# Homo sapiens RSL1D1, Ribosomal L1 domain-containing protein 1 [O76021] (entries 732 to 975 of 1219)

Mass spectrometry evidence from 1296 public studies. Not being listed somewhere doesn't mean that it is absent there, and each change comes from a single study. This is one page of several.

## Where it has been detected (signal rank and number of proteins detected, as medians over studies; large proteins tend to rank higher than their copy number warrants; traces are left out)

neutrophils: #3100 of 5000 (1 study)
myocardium: #3400 of 6000 (1 study)
urinary bladder: #3000 of 4600 (1 study)
white matter: #3800 of 6900 (1 study)
blood neutrophils: #3300 of 5000 (1 study)
germinal vesicle oocytes: #3800 of 6000 (1 study)
cultured adipocytes: #3800 of 6000 (1 study)
2-cell embryo: #3900 of 6100 (1 study)
left ventricle: #4000 of 6100 (2 studies, 3000 to 4900)
hippocampal graft (Homo sapiens with Mus musculus): #4700 of 7600 (1 study)
thoracic aorta: #4500 of 6800 (1 study)

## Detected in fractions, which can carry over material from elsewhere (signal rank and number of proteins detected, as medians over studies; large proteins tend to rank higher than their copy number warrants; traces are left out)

HCT116 cells, nucleoli: #7 of 970 (1 study)
16HBE14o- cells, microvesicles: #36 of 3800 (1 study)
RPE1 cells, chromatin: #51 of 4600 (1 study)
Huh7 cells, nucleus: #64 of 4200 (1 study)
H1299 cells, nuclear inclusions: #80 of 3300 (1 study)
HEK293 cells, polysome fractions 11-20: #68 of 2300 (1 study)
foreskin fibroblasts, nucleus: #100 of 4500 (1 study)
U2OS cells, chromatin: #100 of 3600 (2 studies, 49 to 150)
16HBE14o- cells, microvesicles (Homo sapiens with Mycobacteroides abscessus): #120 of 4500 (1 study)
NCI-H358 tumoroids, extracellular matrix extract: #96 of 2500 (1 study)
KU812 cells, RNA-binding proteome: #88 of 1400 (1 study)
KBM-7 cells, chromatin: #140 of 3200 (1 study)
HEK293 cells, Sarkosyl-soluble fraction: #140 of 3300 (1 study)
HEK293T cells, polyG inclusions: #57 of 520 (1 study)
HEK293T cells, microsomes: #210 of 6400 (1 study)
HAP1 cells, nucleus: #130 of 2400 (1 study)
HEK293 cells, polysome fractions 9-10: #140 of 2900 (1 study)
16HBE14o- cells, extracellular vesicles: #78 of 830 (1 study)
HCT116 cells, nucleus: #160 of 3100 (4 studies, 59 to 270)
fibroblasts, nucleus (Homo sapiens with Murine respirovirus): #240 of 6600 (1 study)
fibroblasts, nucleus: #240 of 6600 (1 study)
U2OS cells, nucleus: #150 of 2300 (2 studies, 71 to 220)
RPE1 cells, DNA-protein cross-links: #140 of 2200 (1 study)
SK-BR-3 cells, membranes: #160 of 2500 (1 study)
U2OS cells, microtubule-enriched residue: #170 of 2800 (1 study)
SupT1 cells, virions (Homo sapiens with Human immunodeficiency virus 1): #63 of 370 (1 study)
MDA-MB-231 cells, nucleus: #220 of 4600 (1 study)
Huh7 cells, polysomes (Homo sapiens with Poliovirus): #100 of 990 (1 study)
iPSC-derived cardiac fibroblast matrix, decellularized extracellular matrix: #250 of 5700 (1 study)
HEK293F cells, nucleus: #240 of 5100 (1 study)
pancreatic cancer cell lines, nucleus: #180 of 2800 (1 study)
Huh7 cells, polysomes (Homo sapiens with Zika virus): #110 of 960 (1 study)
Huh7 cells, polysomes: #110 of 990 (1 study)
HEK293 cells, chromatin: #240 of 4500 (1 study)
SU-DHL-5 cells, chromatin: #210 of 3400 (1 study)
PNT2 cells, membranes: #210 of 3000 (1 study)
naive pluripotent stem cells, chromatin: #290 of 5600 (1 study)
coronary artery endothelial cells, nucleus: #130 of 1200 (1 study)
Huh7 cells, polysomes (Homo sapiens with Dengue virus): #120 of 880 (1 study)
KM12L4a cells, culture medium: #240 of 2700 (1 study)
K562 cells, extracellular vesicles: #160 of 1200 (1 study)
engineered vascular tissue, ECM-enriched extract (guanidine): #410 of 7800 (1 study)
HL-60 cells, nucleus: #190 of 1600 (2 studies, 95 to 290)
MM.1S cells, cell surface: #260 of 2900 (1 study)
metastatic melanoma tissue, extracellular vesicles: #410 of 6000 (1 study)
K562 cells, lysosomes: #330 of 3700 (1 study)
lung cancer cell lines, culture medium: #350 of 4100 (1 study)
MIA PaCa-2 cells, membranes: #270 of 2300 (1 study)
colorectal cancer cell lines, culture medium: #360 of 4100 (1 study)
HEK293 cells, nucleus: #200 of 1200 (1 study)
iPSC-derived cortical neurons, insoluble fraction: #330 of 3200 (1 study)
rhabdomyosarcoma cells, membranes: #390 of 4500 (1 study)
HCT116 cells, membranes: #360 of 3100 (2 studies, 79 to 640)
pancreatic cancer cell lines, culture medium: #430 of 4100 (1 study)
SK-N-AS cells, plasma membrane: #440 of 4400 (1 study)
K562 cells, lysosomal insoluble fraction: #400 of 3600 (1 study)
HEK293 cells, nucleoplasm: #430 of 3700 (2 studies, 140 to 720)
A549 cells, nucleus: #280 of 1500 (1 study)
breast cancer bone metastatic cells, Dact1 condensates: #240 of 1100 (1 study)
HEK293 cells, exported nanoparticle-condensate complexes: #380 of 2500 (1 study)
keratinocytes, integrin adhesion complexes: #290 of 1500 (1 study)
lung fibroblasts, extracellular matrix: #220 of 850 (1 study)
3D bone model, culture medium: #400 of 2300 (1 study)
HCT116 cells, cytoplasm: #490 of 3200 (1 study)
NCI-H358 cells in decellularized lung scaffold, extracellular matrix extract (Homo sapiens with Rattus norvegicus): #470 of 3000 (1 study)
Jurkat cells, extracellular vesicles: #350 of 1600 (1 study)
NGP cells, plasma membrane: #650 of 5500 (1 study)
PLB-985 cells, extracellular vesicles (Homo sapiens with Aspergillus fumigatus): #360 of 1500 (1 study)
AMO-1 cells, cell surface: #530 of 3300 (3 studies, 210 to 730)
IMR-90 cells, insoluble fraction: #800 of 7300 (1 study)
kidney organoids, extracellular matrix: #570 of 3500 (1 study)
AGS cells, extracellular vesicles: #370 of 1400 (1 study)
NCCIT cells, membranes: #570 of 3400 (1 study)
HEK293F cells, sucrose cushion pellet: #440 of 2000 (1 study)
AGS cells, extracellular vesicles (Homo sapiens with Helicobacter pylori): #390 of 1600 (1 study)
MDS-L cells, nucleus: #480 of 2400 (1 study)
Jurkat cells, nucleus: #430 of 1900 (1 study)
cancer-associated fibroblasts, culture medium: #640 of 4100 (1 study)
ARH-77 cells, cell surface: #500 of 2500 (1 study)
PLB-985 cells, extracellular vesicles: #390 of 1500 (1 study)
trophectoderm stem cells, nanovesicles: #480 of 2100 (1 study)
MCF7 cells, extracellular vesicles: #540 of 2600 (1 study)
SK-N-BE(2)-C cells, plasma membrane: #740 of 4900 (1 study)
BLaER1 cells, chromatin: #770 of 4800 (1 study)
glioblastoma cells, mitochondria-associated membranes: #980 of 7500 (1 study)
BV-173 cells, cell surface: #600 of 2500 (1 study)
HCT116 cells, mitochondria: #630 of 2700 (1 study)
PC-3 cells, extracellular vesicles: #740 of 3600 (1 study)
HEK293T cells, extracellular vesicles: #570 of 2100 (3 studies, 520 to 820)
COLO 205 cells, extracellular vesicles: #600 of 2100 (1 study)
RPMI 8226 cells, cell surface: #710 of 2900 (2 studies, 660 to 760)
RS4;11 cells, cell surface: #680 of 2600 (1 study)
L363 cells, cell surface: #720 of 3000 (1 study)
LAPC-4 cells, extracellular vesicles: #1000 of 5600 (1 study)
virions (Zaire ebolavirus with Homo sapiens): #800 of 3300 (1 study)
SH-SY5Y cells, cell surface: #660 of 2300 (1 study)
myoblasts, membranes: #850 of 3000 (1 study)
SW480 cells, culture medium: #1200 of 5100 (1 study)
HEK293 cells, mitochondria: #1400 of 7000 (2 studies, 720 to 2000)
PC-3 cells, membranes: #1100 of 4600 (1 study)
foreskin fibroblasts, cytoplasm: #1300 of 5900 (1 study)
neuroblastoma xenograft, plasma membrane: #1200 of 4500 (1 study)
NLF cells, plasma membrane: #1200 of 4300 (1 study)
A549 cells, early endosomes (Homo sapiens with Influenza A virus): #2200 of 7400 (1 study)
engineered vascular tissue, soluble extract: #2400 of 8100 (1 study)

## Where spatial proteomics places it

nucleus: U2OS cells, NCI-H1568 cells, NCI-H1975 cells, NCI-H2009 cells, NCI-H727 cells, SGBS adipocytes, SGBS preadipocytes, iNeurons
nucleus, including nucleolus: HCC827 cells, MCF7 cells, NCI-H322 cells, U251 cells

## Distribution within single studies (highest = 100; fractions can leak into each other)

pleura cancer cell lines 100, thyroid cancer cells 84, upper aerodigestive tract cancer cell lines 82, biliary tract cancer cell lines 82, down to autonomic ganglia cancer cell lines 45
induced pluripotent stem cells 100, neural progenitor cells 37, cortical neurons 28
BV-173 cells cell surface 100, RS4;11 cells cell surface 96, SUP-B15 cells cell surface 66, SEM cells cell surface 64, down to KOPN-8 cells cell surface 25
HEL92.1.7 cells 100, PLB-985 cells 96, SD-1 cells 96, KG-1 cells 94, down to MM1 cells 49
KYSE-270 cells 100, SU.86.86 cells 77, TT cells 34, COR-L24 cells 16
MIA PaCa-2 cells 100, PL45 cells 92, AsPC-1 cells 59, Hs 766T cells 46
2102Ep cells 100, embryonic stem cells 68, foreskin fibroblasts 45
SK-BR-3 cells membranes 100, PNT2 cells membranes 87, Caco-2 cells membranes 10
induced pluripotent stem cells 100, iPSC-derived endothelial cells 24, HUVEC 22
fractions of trophectoderm stem cells: nanovesicles 100, whole 49
white adipose tissue 100, stromal vascular fraction 97, adipocytes 50
HCT116 cells 100, U2OS cells 84, HEK293T cells 78, RPE1 cells 50
HepG2 cells 100, HuH-6 cells 64, HLF cells 63, PLC/PRF/5 cells 57, down to SNU-387 cells 29
SW1990 cells 100, Panc 10.05 cells 65, MIA PaCa-2 cells 55, AsPC-1 cells 38, down to HPAC cells 31
HepG2 cells 100, Huh-6 cells 64, HLF cells 63, PH5CM-LTb1 cells 60, down to SNU-387 cells 29
astrocytes 100, GIN28 cells 78, GIN8 cells 48, GIN31 cells 39
astrocytes membranes 100, GIN28 cells membranes 75, GIN8 cells membranes 31, GIN31 cells membranes 27
ES-2 cells 100, IGROV1 cells 97, A2780 cells 90, SK-OV-3 cells 78, down to KURAMOCHI cells 41
gastric tumor tissue immune cells 100, gastric tumor tissue 84, gastric tumor stroma 39
K562 cells 100, NOMO-1 cells 45, MOLM-16 cells 37
MCF10A cells 100, BT-549 cells 45, MDA-MB-231 cells 39
fractions of HEK293T cells: microsomes 100, REEP5-positive ER membrane vesicles 54, whole 30
fractions of HEK293T cells: microsomes 100, SEC61b-positive ER membrane vesicles 39, whole 33
fractions of MDA-MB-231 cells: small extracellular vesicles 100, blebbisomes 91, motile vesicles 49, large extracellular vesicles 41

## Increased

human A375 melanoma cells; CR-1-31-B (10 nM, 36 h) vs DMSO: 1.5x (n=4)
BRAF-inhibitor-resistant human A375R melanoma cells selected with PLX4032; CR-1-31-B (10 nM, 36 h) vs DMSO: 1.5x (n=4)
human A549 cells; NS1 G184R vs NS1 G184 virus (F103/M106 background): 1.6x (n=6)
primary B cells isolated from human peripheral blood and cultured; EBV infection (2 days) vs uninfected: 1.4x (n=3)
primary B cells isolated from human peripheral blood and cultured; EBV infection (4 days) vs uninfected: 1.4x (n=3)
primary B cells isolated from human peripheral blood and cultured; EBV infection (7 days) vs uninfected: 1.3x (n=3)
human bone marrow-derived mesenchymal stromal cells expanded in culture; adipogenic differentiation (14 days) vs undifferentiated: 1.8x (n=5)
brain microvessels isolated from post-mortem human cortex; development group (neonates and infants) vs children and adults: 1.9x (n=10)
extracellular vesicles isolated from the interstitium of human colon tissue; colon tumour vs non-tumour mucosa: 4.8x (n=10)
formalin-fixed paraffin-embedded tissue from colorectal cancer patients; primary colorectal cancer tumour vs normal colon tissue: 1.9x (n=16)
colon tissue from colorectal cancer patients; colorectal cancer tumor vs adjacent normal tissue: 2.3x (n=45)
colorectal adenocarcinoma tissue of colorectal cancer patients vs colonic mucosa of colorectal cancer patients; colorectal adenocarcinoma vs matched benign colonic mucosa: 3.9x (n=15)
human cultured cells; cysteine vs untreated: 1.7x (n=3)
laser-microdissected epithelial cells from human fallopian tube lesions and high-grade serous carcinoma; STIL vs FOXJ1-negative epithelium: 1.6x (n=8)
laser-microdissected epithelial cells from human fallopian tube lesions and high-grade serous carcinoma; invasive carcinoma vs FOXJ1-negative epithelium: 1.6x (n=6)
human HCT116 colorectal cancer cells; CSC-enriched spheroids in serum-free 3D culture vs adherent parental cells in serum-containing medium: 2.1x (n=3)
human HEK293T cells; cPDS vs untreated: 1.6x (n=5)
human HEK293T cells; MLN4924 vs DMSO in complete medium: 1.7x (n=4)
human HT-29 colorectal adenocarcinoma cells; 50 µM mitragynine (24 h) vs DMSO vehicle: 1.5x (n=5)
human Huh7 hepatoma cells; MERS-CoV infection (24 h) vs mock: 1.7x (n=3)
polysomes isolated from human Huh7 cells; poliovirus (3 h) vs mock: 2.3x (n=3)
polysomes isolated from human Huh7 cells; poliovirus (4 h) vs mock: 2.7x (n=3)
day-12 induced neurons derived from human H9 embryonic stem cells; ATG12 knockout vs wild type: 1.8x (n=3)
human induced pluripotent stem cells 201B7 vs human dermal fibroblasts HDF1388 in culture; iPSC 201B7 vs parental dermal fibroblasts: 4x (n=3)
small extracellular vesicles from the supernatant of human iPSC-derived astrocytes; JC polyomavirus infection (day 21) vs mock infection: 3.2x (n=4)
liver tissue from patients with hepatocellular carcinoma; hepatocellular carcinoma tumor vs adjacent non-tumor tissue: 2.1x (n=124)
RIPA-insoluble protein fraction of human liver tissue; severe alcohol-related hepatitis vs healthy liver: 1.8x (n=11)
IL-2 expanded human MAIT cells isolated from blood and cultured; stimulation (anti-CD3/CD28, IL-12, IL-18, 18 h) vs IL-2 only: 1.5x (n=4)
human MIA PaCa-2 pancreatic cancer cells; JPH203 vs untreated: 1.3x (n=3)
human NB1 neuroblastoma cells; ALKAL2 with lorlatinib vs ALKAL2 alone, 24 h: 1.4x (n=2)
laser-microdissected cells from formalin-fixed prostate tissue of a patient with signet ring cell carcinoma; signet ring carcinoma cells vs non-cancerous epithelial cells: 1.9x (n=3)
human induced pluripotent stem cell-derived retinal pigment epithelium monolayers; 12 h after enzymatic dissociation vs undissociated monolayer: 1.8x (n=3)
human induced pluripotent stem cell-derived retinal pigment epithelium monolayers; 48 h after enzymatic dissociation vs undissociated monolayer: 1.8x (n=3)
in vitro differentiated human SGBS adipocytes; 10 µM TBBPA vs DMSO (8 days): 2.4x (n=4)
in vitro stimulated primary human T cells; chronic vs acute stimulation at day 6: 2.2x (n=3)
in vitro stimulated primary human T cells; chronic vs acute stimulation at day 8: 2.5x (n=3)
PMA-differentiated human THP-1 macrophages stimulated with LPS and IFNγ for 3 h; 2-bromopalmitate vs DMSO vehicle: 1.6x (n=3)
chromatin fraction of human U2OS cells; H2O2 (60 min) vs untreated: 2.2x (n=4)

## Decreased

human 22Rv1 prostate cancer cells vs human RWPE-1 benign prostate epithelial cells; 22Rv1 prostate cancer cells vs benign RWPE-1 cells, both in MEM: 2.8x (n=3)
chromatin fraction of human BLaER1 cells; 24 h after induction vs uninduced, both DMSO vehicle: 1.7x (n=3)
brain organoids derived from human induced pluripotent stem cells; prototypic OROV BeAn infection vs mock: 3.3x (n=3)
human BT-549 breast cancer cells vs human MCF-10A breast epithelial cells; BT-549 triple-negative breast cancer cells vs non-tumorigenic MCF-10A cells: 2.2x (n=9)
human Calu-3 cells; SARS-CoV-2 infection (24 h) vs mock: 1.3x (n=3)
engineered cardiac microtissues from human embryonic stem cell-derived cardiomyocytes and fibroblasts; hESC-macrophage engraftment vs no macrophages, day 3: 1.6x (n=7)
chronically stimulated human primary CD8+ T cells expanded in culture; TWS119 (7 µmol/L) vs DMSO: 2.6x (n=3)
human cerebral organoids derived from stem cells; day 43 vs day 0 of differentiation: 2x (n=4)
human cerebral organoids derived from stem cells; day 70 vs day 0 of differentiation: 2.4x (n=4)
human cerebral organoids derived from stem cells; day 120 vs day 0 of differentiation: 2.3x (n=4)
10-week cortical organoids differentiated from human induced pluripotent stem cells vs human induced pluripotent stem cells (UCLiOO017-A-1 line); cortical organoids (IDMA medium) vs undifferentiated iPSCs: 7.3x (n=3)
10-week cortical organoids differentiated from human induced pluripotent stem cells vs human induced pluripotent stem cells (UCLiOO017-A-1 line); cortical organoids (BrainPhys medium) vs undifferentiated iPSCs: 9.3x (n=3)
cultured human cells; STM METTL3 inhibitor vs DMSO: 1.3x (n=4)
human Daoy medulloblastoma cells; LIN28B siRNA vs non-targeting control siRNA: 1.6x (n=3)
human neural stem cells differentiated in culture for 14 days vs human neural stem cells in culture; 14 days of differentiation (PBS) vs undifferentiated: 3.3x (n=3)
human neocortex-derived neuroepithelial stem cell cultures; 30 days of differentiation vs undifferentiated stem cells: 2x (n=3)
human neocortex-derived neuroepithelial stem cell cultures; 60 days of differentiation vs undifferentiated stem cells: 2.7x (n=3)
human neocortex-derived neuroepithelial stem cell cultures; 90 days of differentiation vs undifferentiated stem cells: 3.7x (n=3)
human neocortex-derived neuroepithelial stem cell cultures; 120 days of differentiation vs undifferentiated stem cells: 1.7x (n=2)
embryoid bodies differentiated from human hi12 iPSCs vs human hi12 induced pluripotent stem cells; embryoid bodies vs iPSCs: 1.4x (n=3)
embryoid bodies differentiated from human H9 embryonic stem cells vs human H9 embryonic stem cells; embryoid body differentiation vs undifferentiated stem cells: 1.4x (n=3)
embryoid bodies differentiated from human HS980 embryonic stem cells vs human HS980 embryonic stem cells; embryoid body differentiation vs undifferentiated stem cells: 1.5x (n=3)
human EW-7 Ewing sarcoma cells with doxycycline-inducible EWSR1-FLI1 shRNA; doxycycline-induced EWSR1-FLI1 knockdown vs untreated: 1.7x (n=3)
patient-derived GNS166 glioma stem cells cultured as adherent neural stem cell cultures; 5 µM FRB44 vs untreated: 1.6x (n=4)
human HCC827 lung adenocarcinoma cells; gefitinib-resistant HCC827/GR vs parental HCC827: 1.7x (n=3)
human HEK293T cells; chronic heat stress 39 °C for 4 days vs 37 °C, Hsp90α knockout: 1.9x (n=3)
human HEK293T cells; chronic heat stress 39 °C for 4 days vs 37 °C, Hsp90β knockout: 1.6x (n=3)
human HEK293T cells; cysteine-free medium vs complete medium (24 h): 1.6x (n=4)
human hematopoietic stem cells cultured ex vivo; day 11 vs day 7 of culture: 1.6x (n=4)
human induced pluripotent stem cells undergoing hepatogenic differentiation; day 12 of hepatogenic differentiation vs day 0 undifferentiated: 3.4x (n=4)
human induced pluripotent stem cells undergoing hepatogenic differentiation; day 12 of HC3X differentiation vs day 0 undifferentiated: 4.8x (n=4)
human induced pluripotent stem cells undergoing hepatogenic differentiation; day 20 of HC3X differentiation vs day 0 undifferentiated: 7.9x (n=4)
immortalized human gingival keratinocyte HGEK-16 cells; HK83 Δhcp vs wild-type HK83, both with A. actinomycetemcomitans JP2: 1.9x (n=6)
immortalized human gingival keratinocyte HGEK-16 cells; HK83 Δtle5 Δglh vs wild-type HK83, both with A. actinomycetemcomitans JP2: 1.7x (n=6)
secreted proteins in serum-free conditioned medium of human HS-5 bone marrow stromal cells; LYN knockout vs wild type: quantified only in LYN WT (n=3)
human hTERT RPE-1 retinal pigment epithelial cells; ionizing radiation-induced senescence vs proliferating cells: 2x (n=4)
human Huh7 hepatoma cells; SARS-CoV infection (24 h) vs mock: 1.5x (n=3)
human Huh7 hepatoma cells; SARS-CoV infection (48 h) vs mock: 1.6x (n=3)
human imBMEP-A immortalized bone marrow erythroid progenitor cells; day 7 vs day 0 of differentiation: 2.7x (n=8)
induced hepatocytes differentiated from human iPSCs in culture vs human induced pluripotent stem cells; induced hepatocytes vs iPSCs, both control: 1.8x (n=5)
human hiPSC-derived Ngn2-induced neurons vs human hiPSCs; Ngn2-induced neurons (18 days) vs hiPSCs: 2.3x (n=2)
human iPSC-derived NGN2-induced glutamatergic neurons; differentiation time point 10 vs time point 1: 3x (n=2)
H9 human embryonic stem cells differentiating into induced neurons by NGN2 induction; day 1 vs day 0 of neuronal differentiation: 1.3x (n=2)
H9 human embryonic stem cells differentiating into induced neurons by NGN2 induction; day 2 vs day 0 of neuronal differentiation: 1.9x (n=2)
H9 human embryonic stem cells differentiating into induced neurons by NGN2 induction; day 4 vs day 0 of neuronal differentiation: 1.9x (n=2)
H9 human embryonic stem cells differentiating into induced neurons by NGN2 induction; day 6 vs day 0 of neuronal differentiation: 2.4x (n=2); this study has 3 more such comparisons
human iPSC-derived cells carrying doxycycline-inducible NGN2, cultured feeder-free; day 7 of neuronal induction vs undifferentiated iPSCs: 2.2x (n=3)
human iPSC-derived cells carrying doxycycline-inducible NGN2, cultured feeder-free; day 14 of neuronal induction vs undifferentiated iPSCs: 2x (n=3)
human iPSC-derived cardiomyocytes; day 60 vs day 5 of maturation, wild type: 3.6x (n=3)
human iPSC-derived cardiomyocytes; day 60 vs day 5 of maturation, cTnC D65A mutant: 2.4x (n=3)
human iPSC-derived endothelial cells vs human induced pluripotent stem cells; iPSC-derived endothelial cells (day 21) vs undifferentiated iPSCs: 3.3x (n=3)
human induced pluripotent stem cells differentiated into keratinocytes in culture; day 17 of differentiation vs day 0: 3.2x (n=5)
human KOLF2.1J iPSCs differentiated into neurons in culture; day 7 of neuronal differentiation vs undifferentiated iPSCs: 2x (n=5)
human KOLF2.1J iPSCs differentiated into neurons in culture; day 10 of neuronal differentiation vs undifferentiated iPSCs: 3.3x (n=5)
human KOLF2.1J iPSCs differentiated into neurons in culture; day 14 of neuronal differentiation vs undifferentiated iPSCs: 3.4x (n=5)
human KOLF2.1J iPSCs differentiated into neurons in culture; day 21 of neuronal differentiation vs undifferentiated iPSCs: 3.3x (n=5)
human KOLF2.1J iPSCs differentiated into neurons in culture; day 28 of neuronal differentiation vs undifferentiated iPSCs: 3.2x (n=5)
human NGN3-inducible iPSC-derived neurons (NGN3m line) differentiated in culture; day 3 vs day 0 of doxycycline-induced NGN3 differentiation: 1.6x (n=3)
human Ff-I01 iPSCs differentiated into hepatocyte-like cells in 2D culture; day 13 of differentiation vs day 0 iPSCs: 1.4x (n=3)
human Ff-I01 iPSCs differentiated into hepatocyte-like cells in 2D culture; day 17 of differentiation vs day 0 iPSCs: 1.8x (n=2)
human Ff-I01 iPSCs differentiated into hepatocyte-like cells in 2D culture; day 21 of differentiation vs day 0 iPSCs: 1.8x (n=3)
human jejunal enteroids derived from adult stem cells; apical-out suspension culture vs Matrigel culture, both in differentiation medium for 6 days: 1.7x (n=4)
lysosomes isolated by Lyso-IP from human K562 CRISPRi cells (total lysosomal extract); MYLIP knockdown vs non-targeting control: 2x (n=3)
lysosomes isolated by Lyso-IP from human K562 CRISPRi cells (total lysosomal extract); ATP6V1E1 knockdown vs non-targeting control: 2.9x (n=3)